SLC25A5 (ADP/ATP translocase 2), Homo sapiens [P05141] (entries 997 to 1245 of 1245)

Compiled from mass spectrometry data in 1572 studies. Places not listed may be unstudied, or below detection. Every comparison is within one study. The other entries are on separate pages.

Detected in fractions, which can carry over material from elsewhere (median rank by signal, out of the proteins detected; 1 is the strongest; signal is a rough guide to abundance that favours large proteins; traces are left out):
* THP-1 cells, cell surface; no. 110 of 540 (1 study)
* MDA-MB-231 cells, cytosol; no. 310 of 4200 (1 study)
* omentum, extracellular matrix; no. 130 of 730 (1 study)
* nasal epithelial cells, mucus; no. 310 of 4000 (1 study)
* T47D cells, mitochondria; no. 230 of 2100 (1 study)
* kidney organoids, cellular fraction; no. 320 of 4100 (1 study)
* HD-MB03 cells, nucleus; no. 240 of 2200 (1 study)
* IMR-5 cells, plasma membrane; no. 350 of 4500 (1 study)
* BJ fibroblasts, protein aggregates; no. 200 of 1500 (1 study)
* TOM-1 cells, cell surface; no. 250 of 2300 (1 study)
* HEK293T cells, microsomes; no. 420 of 6400 (1 study)
* HT-1197 cells, amyloid fraction; no. 200 of 1500 (1 study)
* MRC-5 cells, membranes; no. 220 of 1800 (2 studies, 210 to 240)
* fetal cortex cerebroids, cellular CHAPS-soluble fraction; no. 280 of 2700 (1 study)
* virions (Zaire ebolavirus with Homo sapiens); no. 310 of 3300 (1 study)
* liver, microsomes; no. 330 of 3800 (1 study)
* trophectoderm stem cells, cell surface; no. 170 of 1000 (1 study)
* HEK293F cells, cytoplasm; no. 410 of 5700 (1 study)
* stomach, ultrafiltrate fraction (<10 kDa); no. 110 of 410 (1 study)
* CD138+ myeloma plasma cells, cell surface; no. 120 of 510 (1 study)
* pancreatic cancer cell lines, culture medium; no. 230 of 1800 (1 study)
* blood plasma, extracellular vesicles; no. 170 of 930 (3 studies, 130 to 180)
* HCT116 cells, cytoplasm; no. 290 of 2700 (1 study)
* brain microvessels, microvessels; no. 220 of 1600 (1 study)
* REH cells, nucleus; no. 210 of 1400 (1 study)
* lung scaffold, decellularized extracellular matrix; no. 120 of 480 (1 study)
* brain, extracellular matrix; no. 200 of 1200 (1 study)
* A549 cells, late endosomes (Homo sapiens with Influenza A virus); no. 490 of 7200 (1 study)
* platelets, extracellular vesicles; no. 160 of 810 (1 study)
* Kelly cells, plasma membrane; no. 340 of 3400 (1 study)
* MCF-7 cells, extracellular vesicles; no. 280 of 2100 (1 study)
* SH-SY5Y cells, plasma membrane; no. 420 of 4600 (1 study)
* HEK293F cells, nucleus; no. 460 of 5100 (1 study)
* HL-60 cells, nucleus; no. 240 of 1300 (1 study)
* BLaER1 cells, chromatin; no. 460 of 4800 (1 study)
* H69AR cells, membranes; no. 190 of 830 (1 study)
* Huh7 cells, polysomes; no. 210 of 990 (1 study)
* endometrial tumor, extracellular vesicles; no. 200 of 900 (1 study)
* HEK293 cells, nucleoplasm; no. 420 of 3700 (2 studies, 28 to 810)
* cerebral cortex, synaptoneurosomes; no. 520 of 5400 (1 study)
* naive pluripotent stem cells, chromatin; no. 540 of 5600 (1 study)
* Huh7 cells, polysomes (Homo sapiens with Poliovirus); no. 230 of 990 (1 study)
* NLF cells, plasma membrane; no. 480 of 4300 (1 study)
* fibroblasts, organelles; no. 600 of 6700 (1 study)
* keratinocytes, integrin adhesion complexes; no. 290 of 1500 (1 study)
* LNCaP cells, extracellular vesicles; no. 470 of 3800 (1 study)
* Huh7 cells, polysomes (Homo sapiens with Zika virus); no. 240 of 960 (1 study)
* pancreatic stellate cells, cell surface; no. 320 of 1800 (1 study)
* OMM2.5 cells, extracellular vesicles; no. 310 of 1600 (1 study)
* RPE1 cells, DNA-protein cross-links; no. 370 of 2200 (1 study)
* prefrontal cortex, extracellular vesicles; no. 230 of 820 (1 study)
* skin, cellular extract; no. 300 of 1500 (1 study)
* THP-1 macrophages, lipid droplets; no. 320 of 1600 (1 study)
* cerebral organoids, extracellular vesicles; no. 290 of 1300 (1 study)
* cerebral cortex, microvessels; no. 630 of 6100 (1 study)
* HFFF-TERT fibroblasts, cell surface; no. 350 of 1900 (2 studies, 310 to 400)
* IMR-90 cells, soluble fraction; no. 690 of 7100 (1 study)
* caudate nucleus, extracellular vesicles; no. 240 of 840 (1 study)
* C-33 A cells, cytoplasm; no. 400 of 2300 (1 study)
* HIPEC cells, extracellular vesicles; no. 400 of 2200 (1 study)
* N/TERT keratinocytes, cell surface; no. 450 of 2800 (1 study)
* pancreatic cancer stem cells, culture medium; no. 320 of 1400 (1 study)
* fibroblasts, organelles (Homo sapiens with Murine respirovirus); no. 700 of 6700 (1 study)
* HEK293T cells, extracellular vesicles; no. 560 of 4200 (1 study)
* HaCaT cells, cell surface; no. 290 of 1100 (1 study)
* A549 cells, early endosomes (Homo sapiens with Influenza A virus); no. 770 of 7400 (1 study)
* gastric mucus, mucus; no. 290 of 970 (1 study)
* MDA-MB-231 cells, extracellular vesicles; no. 400 of 1900 (2 studies, 360 to 450)
* iPSC-derived cortical neurons, insoluble fraction; no. 540 of 3200 (1 study)
* NB-EBC1 cells, plasma membrane; no. 670 of 5000 (1 study)
* virions (Human betaherpesvirus 5 with Homo sapiens); no. 460 of 2300 (2 studies, 440 to 480)
* liver, RIPA-insoluble fraction; no. 380 of 1600 (1 study)
* NGP cells, plasma membrane; no. 730 of 5500 (1 study)
* IMR-90 cells, lysosomes; no. 360 of 1300 (1 study)
* C91/PL cells, virions (Homo sapiens with Human T-lymphotropic virus 1); no. 460 of 2100 (1 study)
* lung, extracellular vesicles; no. 430 of 1800 (1 study)
* K562 cells, NP-40-soluble fraction; no. 750 of 5400 (1 study)
* RPE1 cells, chromatin; no. 690 of 4600 (1 study)
* MOLM-13 cells, mitochondria; no. 480 of 2100 (1 study)
* foreskin fibroblasts, nucleus; no. 720 of 4500 (1 study)
* lung, insoluble fraction; no. 400 of 1400 (1 study)
* ARPE-19 cells, late endosomes; no. 550 of 2400 (1 study)
* lung, soluble fraction; no. 560 of 2300 (1 study)
* IMR-90 cells, insoluble fraction; no. 1000 of 7300 (1 study)
* iPSC-derived motor neurons, synaptosomes; no. 700 of 3300 (1 study)
* HF-TERT fibroblasts, cell surface (Homo sapiens with human cytomegalovirus); no. 500 of 1700 (1 study)
* HIPEC cells, extracellular vesicles (Homo sapiens with Human betaherpesvirus 5); no. 590 of 2300 (1 study)
* fibroblasts, nucleus (Homo sapiens with Murine respirovirus); no. 1000 of 6600 (1 study)
* SiHa cells, cytoplasm; no. 590 of 2200 (1 study)
* fibroblasts, nucleus; no. 1000 of 6600 (1 study)
* K562 cells, lysosomes; no. 790 of 3700 (1 study)
* HEK293 cells, chromatin; no. 950 of 4500 (1 study)
* ARPE-19 cells, early endosomes; no. 720 of 2600 (1 study)
* NBL-S cells, plasma membrane; no. 1000 of 4800 (1 study)
* white matter, extracellular vesicles; no. 920 of 3500 (1 study)
* retina, RIPA buffer extract; no. 1100 of 4600 (1 study)
* Huh7 cells, cytoplasm; no. 1600 of 5700 (1 study)

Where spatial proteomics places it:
* mitochondrion; U2OS cells, NCI-H1568 cells, NCI-H1975 cells, NCI-H2009 cells, NCI-H727 cells, MRC-5 cells, fibroblasts, liver, HEK293 cells, SGBS adipocytes, THP-1 cells, iNeurons, iPSC-CMs, CFBE41o- cells, A549 cells

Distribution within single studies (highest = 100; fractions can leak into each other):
* biliary tract cancer cell lines 100, upper aerodigestive tract cancer cell lines 76, thyroid cancer cells 65, ovary cancer cell lines 63, down to kidney cancer cell lines 33
* BT-20 cells 100, MCF7 cells 72, HCC1143 cells 70, HCC38 cells 53, down to MDA-MB-157 cells 39
* HCC2157 cells 100, MDA-MB-468 cells 88, BT-549 cells 78, MDA-MB-231 cells 71, down to HCC1937 cells 40
* hepatocytes 100, Kupffer cells 48, hepatic stellate cells 27, liver sinusoidal endothelial cells 22
* HT-29 cells 100, RKO cells 78, induced pluripotent stem cells 52
* BEL-1 cells cell surface 100, EBV B lymphoblastoid cells cell surface 99, RS4;11 cells cell surface 72, REH cells cell surface 62, down to TOM-1 cells cell surface 23
* U-937 cells 100, HL-60 cells 100, SKM-1 cells 96, Kasumi-1 cells 88, down to THP-1 cells 33
* SK-MEL-1 cells 100, SH-4 cells 67, SK-MEL-3 cells 58, A375 cells 46, down to RPMI-7951 cells 38
* Kasumi-10 cells 100, KARPAS-45 cells 73, COG-LL-394h cells 67, MOLT-13 cells 65, down to REH cells 47
* KYSE-270 cells 100, TT cells 48, SU.86.86 cells 32, COR-L24 cells 24
* 2102Ep cells 100, embryonic stem cells 46, foreskin fibroblasts 31
* fractions of trophectoderm stem cells: nanovesicles 100, whole 26, extracellular vesicles 9
* HEK293T cells 100, U2OS cells 77, HCT116 cells 66, RPE1 cells 56
* SNU-182 cells 100, PLC/PRF/5 cells 73, HuH-1 cells 59, SNU-387 cells 59, down to Hep3B cells 31
* NCI-H1975 cells 100, SK-MEL-2 cells 89, NCI-H2030 cells 68, MCF7 cells 67, down to SK-MEL-147 cells 25
* Panc 10.05 cells 100, AsPC-1 cells 89, HPAC cells 74, SW1990 cells 36, down to MIA PaCa-2 cells 18
* SNU-182 cells 100, PLC/PRF/5 cells 73, PH5CM-LTb1 cells 67, HuH-1 cells 59, down to Hep3B cells 31
* NCI-H1437 cells culture medium 100, NCI-H1975 cells culture medium 60, NCI-H23 cells culture medium 31
* OVSAHO cells 100, CaOV3 cells 99, NIH:OVCAR-3 cells 73, JHOC-5 cells 70, down to ES-2 cells 39
* bone marrow reticulocytes 100
* gastric tumor tissue 100, gastric tumor stroma 33, gastric tumor tissue immune cells 30
* fractions of HEK293T cells: whole 100, SEC61b-positive ER membrane vesicles 39, microsomes 28
* fractions of MDA-MB-231 cells: motile vesicles 100, large extracellular vesicles 54, blebbisomes 53, small extracellular vesicles 1

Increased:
* ARDS vs healthy control [sorted CD14++CD16- classical blood monocytes of adults]: 2.1x (n=4)
* adipogenic differentiation (14 days) vs undifferentiated [human bone marrow-derived mesenchymal stromal cells expanded in culture]: 2.5x (n=5)
* triple-negative breast tumor vs matched adjacent non-tumor tissue [surgically resected breast tissue from patients with triple-negative breast cancer]: 1.6x (n=9)
* 96 h after BCR stimulation vs before stimulation [primary chronic lymphocytic leukemia B cells from peripheral blood of patients, cultured ex vivo]: 1.6x (n=6)
* cortical organoids (IDMA medium) vs undifferentiated iPSCs [10-week cortical organoids differentiated from human induced pluripotent stem cells vs human induced pluripotent stem cells (UCLiOO017-A-1 line)]: 2.9x (n=3)
* cortical organoids (BrainPhys medium) vs undifferentiated iPSCs [10-week cortical organoids differentiated from human induced pluripotent stem cells vs human induced pluripotent stem cells (UCLiOO017-A-1 line)]: 5.1x (n=3)
* 120 days of differentiation vs undifferentiated stem cells [human neocortex-derived neuroepithelial stem cell cultures]: 1.7x (n=2)
* rosiglitazone vs solvent control [adipocytes differentiated in culture from stromal vascular fraction cells of human subcutaneous adipose tissue]: 3.1x (n=7)
* HSV-1 infection 36 h vs 0 h [human gingival fibroblasts cultured in vitro]: 1.9x (n=3)
* HSV-1 infection 72 h vs 0 h [human gingival fibroblasts cultured in vitro]: 1.9x (n=3)
* YRDC knockdown vs control knockdown, both in high threonine medium [human GSC456 glioblastoma stem cells]: 1.4x (n=4)
* MRPS27 knockout vs wild type [human HEK293 cells]: 1.8x (n=4)
* hypoxia (1% O2, 1 week) vs normoxia (21% O2) [human HEK293 wild-type cells]: 2.1x (n=3)
* MG132 vs DMSO in cysteine-free medium [human HEK293T cells]: 2.5x (n=4)
* high-dose deoxynivalenol vs DMSO vehicle [differentiated human HepaRG hepatocyte-like cells]: 1.5x (n=4)
* day 12 of HC3X differentiation vs day 0 undifferentiated [human induced pluripotent stem cells undergoing hepatogenic differentiation]: 2x (n=4)
* day 20 of HC3X differentiation vs day 0 undifferentiated [human induced pluripotent stem cells undergoing hepatogenic differentiation]: 2.2x (n=4)
* HCMV infection (72 h) vs mock, in wild-type cells [human HFF-1 foreskin fibroblasts]: 1.7x (n=4)
* PHLDA1 silencing vs control shRNA [human IMR-32 neuroblastoma cells stably transduced with shRNA lentivirus]: 1.7x (n=5)
* induced hepatocytes vs iPSCs, both control [induced hepatocytes differentiated from human iPSCs in culture vs human induced pluripotent stem cells]: 1.9x (n=5)
* FAM134A/C double knockout vs wild type [day-12 induced neurons derived from human H9 embryonic stem cells]: 1.4x (n=3)
* FAM134A/B/C triple knockout vs wild type [day-12 induced neurons derived from human H9 embryonic stem cells]: 1.4x (n=3)
* FAM134A/B/C and TEX264 quadruple knockout vs wild type [day-12 induced neurons derived from human H9 embryonic stem cells]: 1.4x (n=3)
* FAM134A/B/C, TEX264 and CCPG1 quintuple knockout vs wild type [day-12 induced neurons derived from human H9 embryonic stem cells]: 1.7x (n=3)
* day 40 neurons vs undifferentiated iPSCs [human iPSC-derived NGN2-induced glial-free excitatory neurons (igNeurons) differentiated from iPSCs]: 1.5x (n=3)
* day 60 vs day 5 of maturation, wild type [human iPSC-derived cardiomyocytes]: 6.2x (n=3)
* day 11 of differentiation vs day 0 iPSCs [human Ff-I01 iPSCs differentiated into hepatocyte-like cells in 2D culture]: 2x (n=3)
* day 13 of differentiation vs day 0 iPSCs [human Ff-I01 iPSCs differentiated into hepatocyte-like cells in 2D culture]: 3.7x (n=3)
* day 17 of differentiation vs day 0 iPSCs [human Ff-I01 iPSCs differentiated into hepatocyte-like cells in 2D culture]: 6.9x (n=2)
* day 21 of differentiation vs day 0 iPSCs [human Ff-I01 iPSCs differentiated into hepatocyte-like cells in 2D culture]: 4.6x (n=3)
* apical-out suspension culture vs Matrigel culture, both in differentiation medium for 6 days [human jejunal enteroids derived from adult stem cells]: 1.7x (n=4)
* chromophobe renal cell carcinoma tumour vs adjacent healthy kidney tissue [adjacent non-tumour kidney tissue from patients with chromophobe renal cell carcinoma]: 2x (n=10)
* aortic valve stenosis vs mitral valve regurgitation [left ventricular myocardial tissue of human adults]: 1.6x (n=17)
* fibrotic uninvolved airways vs non-fibrotic control airways [airway cells laser-microdissected from human lung tissue sections]: 1.7x (n=6)
* fibrotic honeycomb airways vs non-fibrotic control airways [airway cells laser-microdissected from human lung tissue sections]: 1.9x (n=6)
* tamoxifen-resistant (TAMR) vs parental, both serum-starved and unstimulated [human MCF7 breast cancer cells]: 2.2x (n=3)
* tamoxifen-resistant (TAMR) cells with 4-hydroxytamoxifen vs parental cells in normal medium [human MCF7 breast cancer cells]: 1.8x (n=3)
* long-term estrogen deprivation vs parental regular medium [human MCF7 breast cancer cells]: 1.5x (n=3)
* RMC-7977 (168 h) vs DMSO [human PANC-1 pancreatic cancer cells]: 1.6x (n=3)
* day 59 duct-like organoids vs day 13 pancreatic progenitors [pancreatic cells differentiated in vitro from human embryonic stem cell line HUES8]: 1.8x (n=3)
* day 18 vs day 0 of neuronal induction, 3D culture [human ReNcell neural stem cells differentiated into neurons]: 1.4x (n=2)
* HFrEF without right ventricular dysfunction vs non-failing donor hearts [right ventricular myocardium of human hearts]: 1.6x (n=10)
* HFrEF with right ventricular dysfunction vs non-failing donor hearts [right ventricular myocardium of human hearts]: 1.6x (n=10)
* FT671 vs DMSO, undifferentiated [human SH-SY5Y neuroblastoma cells]: 1.6x (n=3)
* retinoic acid in 10% FBS for 6 days vs undifferentiated [human SH-SY5Y neuroblastoma cells]: 3.3x (n=3)
* retinoic acid then retinoic acid plus TPA in 10% FBS for 6 days vs undifferentiated [human SH-SY5Y neuroblastoma cells]: 2.4x (n=3)
* retinoic acid then retinoic acid plus TPA in 3% FBS for 6 days vs undifferentiated [human SH-SY5Y neuroblastoma cells]: 2.1x (n=3)
* long-term endurance training vs untrained, in men [vastus lateralis skeletal muscle of adult men]: 1.8x (n=9)
* psoriatic lesional skin vs healthy skin [skin biopsies of human volunteers and psoriasis patients]: 2.3x (n=5)
* lesional vs normally looking skin of psoriasis patients [skin biopsies of human volunteers and psoriasis patients]: 1.7x (n=5)
* FB23-2 (8 µM, 24 h) vs DMSO [patient-derived SU-DIPGXIII diffuse midline glioma cells]: 2x (n=3)
* oxaliplatin vs untreated, both with OGT knockdown [human SW620 colorectal cancer cells]: 2.7x (n=3)
* Semliki Forest virus infection vs mock [human THP-1 cells]: 1.6x (n=4)
* MVA infection (12 h) vs mock-infected (12 h) [PMA-differentiated human THP-1 macrophages]: 1.6x (n=2)
* MVA infection with cytosine arabinoside (12 h) vs mock-infected (12 h) [PMA-differentiated human THP-1 macrophages]: 1.5x (n=2)
* PMA-differentiated M0 macrophages vs undifferentiated THP-1 monocytes [PMA-differentiated human THP-1 macrophages vs human THP-1 cells]: 2.3x (n=3)

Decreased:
* interferon alpha (500 U/mL, 16 h) vs untreated, in eGFP-expressing cells [human A549 cells with doxycycline-induced expression of a V5-tagged protein]: 2.1x (n=3)
* 7 days storage vs immediate processing, citrate tube [large extracellular vesicles isolated from blood plasma of healthy adults]: 12x (n=3)
* day 25 vs day 0 of differentiation [human cerebral organoids derived from stem cells]: 1.6x (n=4)
* day 43 vs day 0 of differentiation [human cerebral organoids derived from stem cells]: 1.7x (n=4)
* day 70 vs day 0 of differentiation [human cerebral organoids derived from stem cells]: 1.7x (n=4)
* day 120 vs day 0 of differentiation [human cerebral organoids derived from stem cells]: 1.6x (n=4)
* L37AY40A mutant anastellin (30 µM, 24 h) vs untreated [conditioned basal media from primary human coronary artery smooth muscle cells]: quantified only in control (n=3)
* CHIP knockout vs wild type, both with DMSO [human cultured cell line]: 1.7x (n=3)
* embryoid body differentiation vs undifferentiated stem cells [embryoid bodies differentiated from human H9 embryonic stem cells vs human H9 embryonic stem cells]: 1.4x (n=3)
* UVA irradiation (7 days) vs unirradiated [primary normal human epidermal keratinocytes (NHEK) expanded in culture]: 1.9x (n=3)
* HNF4A DNA-binding domain deletion vs wild type, at day 9 [hepatic progenitor cells (day 9 of differentiation) derived from human embryonic stem cells]: 2.8x (n=4)
* HNF4A DNA-binding domain deletion vs wild type, at day 16 [immature hepatocytes (day 16 of differentiation) derived from human embryonic stem cells]: 2.6x (n=4)
* 25 µM mitragynine (24 h) vs DMSO vehicle [human HT-29 colorectal adenocarcinoma cells]: 2x (n=5)
* 50 µM mitragynine (24 h) vs DMSO vehicle [human HT-29 colorectal adenocarcinoma cells]: 1.7x (n=5)
* ionizing radiation-induced senescence vs proliferating cells [human hTERT RPE-1 retinal pigment epithelial cells]: 1.8x (n=4)
* poliovirus (4 h) vs mock [polysomes isolated from human Huh7 cells]: 1.6x (n=3)
* day 8 vs day 0 of neuronal differentiation [H9 human embryonic stem cells differentiating into induced neurons by NGN2 induction]: 1.4x (n=2)
* Crohn's disease vs healthy control [intestinal biopsies (ileum or colon) from newly diagnosed, treatment-naive patients and healthy controls]: 1.9x (n=67)
* RNF19B activation vs non-targeting control, both after CTL019 CAR-T cells [human JeKo-1 mantle cell lymphoma cells with CRISPR activation]: 1.5x (n=3)
* MYLIP knockdown vs non-targeting control [lysosomes isolated by Lyso-IP from human K562 CRISPRi cells (total lysosomal extract)]: 1.4x (n=3)
* diabetic kidney disease vs non-diseased kidney [formalin-fixed paraffin-embedded kidney explant tissue from humans]: 1.8x (n=5)
* differentiation day 3 (72 h) vs proliferating myoblasts (day -1) [immortalized human KM155C25 skeletal muscle satellite cells]: 1.4x (n=3)
* differentiation day 4 (96 h) vs proliferating myoblasts (day -1) [immortalized human KM155C25 skeletal muscle satellite cells]: 1.5x (n=3)
* severe alcohol-related hepatitis vs healthy liver [RIPA-soluble protein fraction of human liver tissue]: 1.8x (n=11)
* severe alcohol-related hepatitis vs alcohol-related cirrhosis [RIPA-insoluble protein fraction of human liver tissue]: 1.5x (n=11)
* day 15 of differentiation vs day 0, wild type [human LUHMES cells differentiated towards neurons in culture]: 1.5x (n=3)
* 100 nM crenolanib vs DMSO control [extracellular vesicles secreted by human MOLM-14 acute myeloid leukemia cells]: 1.8x (n=3)
* 10 nM crenolanib plus 50 nM HPI-1 vs DMSO control [extracellular vesicles secreted by human MOLM-14 acute myeloid leukemia cells]: 1.6x (n=3)
* neural progenitor cells vs pluripotent stem cells [neural progenitor cells differentiated from human induced pluripotent stem cells vs human induced pluripotent stem cells]: 1.9x (n=6)
* day 21 neural stem cells vs day 0 iPSCs [3D neural stem cell spheroids derived from human SBAD2 iPSCs by neural induction vs human SBAD2 induced pluripotent stem cells]: 1.9x (n=5)
* pancreatoblastoma vs normal [formalin-fixed paraffin-embedded pancreas tissue from people]: 1.7x (n=9)
* pancreatic ductal adenocarcinoma vs normal [formalin-fixed paraffin-embedded pancreas tissue from people]: 1.8x (n=9)
* pancreatoblastoma vs acinar cell carcinoma [formalin-fixed paraffin-embedded pancreas tissue from people]: 2x (n=10)
* 8 days vs 0 min of differentiation [human pluripotent stem cells differentiating into cerebral organoids]: 1.3x (n=4)
* reconditioning with whole blood vs decellularized [tissue-engineered human veins]: 1.4x (n=15)

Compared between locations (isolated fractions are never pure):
* embryonal carcinoma cells vs foreskin fibroblasts [Homo sapiens]: 3.1x higher (n=3)
* late vs early endosomes, infected without amphotericin B [Homo sapiens A549 cells]: 2x higher (n=3)
* cancer-associated fibroblasts vs cancer cell lines [Homo sapiens]: 2.3x lower (n=3)
* membrane/organelle fraction vs cytosol, resting cells [Homo sapiens CD4+ T cells]: 4.2x higher (n=3)
* fibroblasts vs iPSCs [Homo sapiens]: 1.4x lower (n=3)
* foreskin fibroblasts vs HS980 embryonic stem cells [Homo sapiens]: 1.7x lower (n=3)
* nuclear vs cytoplasmic fraction, mock-infected [Homo sapiens foreskin fibroblasts]: 1.8x lower (n=3)
* tumor cell regions vs cancer-associated fibroblast regions [Homo sapiens]: 3x higher (n=3)
* microsomes vs cell lysate [human HEK293T cells expressing cleavable epitope-tagged SEC61b]: 3x lower (n=3)
* hepatic stellate cells vs hepatocytes [Homo sapiens]: 3.2x lower (n=3)
* HT-29 cells vs iPSCs [Homo sapiens]: 1.9x higher (n=3)
* neurites vs somata, wild-type ZNF804A [Homo sapiens iPSC-derived cortical neurons]: 1.8x lower (n=5)
* KURAMOCHI vs OVSAHO cells [Homo sapiens]: 2x lower (n=6)
* KURAMOCHI vs CAOV3 cells [Homo sapiens]: 2x lower (n=6)
* liver sinusoidal endothelial cells vs hepatocytes [Homo sapiens]: 4.3x lower (n=3)
* blood vessels vs alveoli [laser-microdissected formalin-fixed paraffin-embedded lung sections from people with idiopathic pulmonary fibrosis]: 2.3x lower (n=3)
* MCF-7 vs HEK293 cells [Homo sapiens]: 1.7x higher (n=3)
* MoVes vs small EVs [extracellular vesicles from human MDA-MB-231 breast cancer cells]: 300x higher (n=3)
* monocytes vs CD8+ T cells [Homo sapiens]: 1.6x higher (n=4)
* extracellular vesicle fraction vs soluble factor fraction [serum-free conditioned medium of human MRC5 lung fibroblasts]: 20x higher (n=5)
* nucleus vs whole cell input [human neural stem cells]: 1.7x lower (n=4)
* hSYN1::dTomato+ neurons vs SOX2::EGFP+ progenitors at day 40 [Homo sapiens]: 1.6x higher (n=3)
* hSYN1::dTomato+ neurons vs SOX2::EGFP+ progenitors at day 60 [Homo sapiens]: 1.3x higher (n=3)
* PC3 vs 22RV1 cells, both vehicle controls in full medium [Homo sapiens]: 2.1x higher (n=2)
* RKO cells vs iPSCs [Homo sapiens]: 1.5x higher (n=3)
* small membrane-bound remnants vs cell lysate [human SW480 colorectal cancer cells]: 11x lower (n=3)
* large extracellular vesicles vs cell lysate [human SW620 colorectal cancer cells]: 90x lower (n=3)
* small membrane-bound remnants vs cell lysate [human SW620 colorectal cancer cells]: 6.7x lower (n=3)
* extracellular vesicles vs whole cell lysate [Homo sapiens trophectoderm stem cells]: 2.7x lower (n=6)
* white matter vs cortex in control brain [laser-microdissected formalin-fixed post-mortem human brain tissue]: 2.1x lower (n=3)

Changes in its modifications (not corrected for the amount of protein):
* K105 GlyGly(K) remnant of ubiquitin and ISG15 conjugation (P05141): ISG15 knockdown vs control [lipid droplets isolated from oleic acid-treated, Mycobacterium tuberculosis-infected human THP-1 macrophages]: 2x lower (n=3)
* K147 ubiquitination (diGly remnant on lysine) (P05141): CCNF knockout vs wild type [human SH-SY5Y cells]: 1.7x higher (n=4)
* K49 acetylation (P05141): HDAC3 knockout with catalytically inactive HDAC3 vs wild type [human HAP1 cells]: 1.4x higher (n=3)
* S22 phosphorylation (P05141): 10% serum (10 min) vs untreated [human cardiac myocytes (HCM) in culture]: 2.3x lower (n=4)
* S42 phosphorylation (P05141): vvDD-IL2 vaccinia virus infection vs mock [human PANC-1 pancreatic carcinoma cells]: 1.7x lower (n=4)
* Y191 phosphorylation (P05141): pancreatic tumor vs non-tumor tissue [human pancreatic tissue]: 4.6x lower (n=15)
* Y195 phosphorylation (P05141): pancreatic tumor vs non-tumor tissue [human pancreatic tissue]: 4x lower (n=15)